## Glutamate receptor ionotropic, NMDA 2D (Grin2d) in Mus musculus [Q03391]

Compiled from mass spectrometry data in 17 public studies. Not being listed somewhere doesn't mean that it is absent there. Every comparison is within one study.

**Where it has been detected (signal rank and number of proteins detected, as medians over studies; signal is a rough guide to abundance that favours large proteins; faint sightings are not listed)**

liver sinusoidal endothelial cells; no. 1500 of 6500 (1 study)
thalamus; no. 3300 of 8800 (1 study)
striatum; no. 3600 of 7200 (2 studies, 2700 to 4400)
NIH-3T3 cells; no. 3500 of 5700 (1 study)
brain; no. 4300 of 8300 (5 studies, 4100 to 6000)
hypothalamus; no. 4300 of 6300 (3 studies, 3000 to 4900)

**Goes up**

hippocampus of female mice; Tg-SwDI vs wild type, both placebo treated: 1.5× (n=4)

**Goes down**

right ventricle of mice; Pkp2 conditional knockout vs control: 1.4× (n=5)

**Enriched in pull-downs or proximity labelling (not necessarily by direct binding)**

biotinylated proteins captured from hippocampal CA1 pyramidal neurons of mice; PSD95 intrabody-TurboID vs control TurboID, wild-type mice, 1 month: 12× (n=4)
biotinylated proteins captured from hippocampal CA1 pyramidal neurons of mice; PSD95 intrabody-TurboID vs control TurboID, AppNL-G-F mice, 1 month: 6.2× (n=4)
biotinylated proteins captured from hippocampal CA1 pyramidal neurons of mice; PSD95 intrabody-TurboID vs control TurboID, wild-type mice, 6 months: 4.4× (n=4)
biotinylated proteins captured from hippocampal CA1 pyramidal neurons of mice; PSD95 intrabody-TurboID vs control TurboID, AppNL-G-F mice, 6 months: 5.9× (n=4); this study has 3 more such comparisons

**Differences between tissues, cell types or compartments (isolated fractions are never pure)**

Mus musculus; dorsal spinal cord vs dorsal root ganglia: quantified only in Spinal cord (n=6)